BT_2134 (Putative HD superfamily hydrolase) in Bacteroides thetaiotaomicron

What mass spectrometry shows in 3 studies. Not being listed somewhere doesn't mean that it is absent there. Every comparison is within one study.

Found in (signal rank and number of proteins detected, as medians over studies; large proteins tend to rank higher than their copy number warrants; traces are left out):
cultured cells (Bacteroides thetaiotaomicron with Agathobacter rectalis) | #1000 of 2000 (1 study)
cultured cells | #1000 of 2000 (3 studies, 830 to 1200)

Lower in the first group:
BT1221 (G6PDH) deletion vs wild type [whole cells of Bacteroides thetaiotaomicron VPI-5482]: 1.8× (n=6)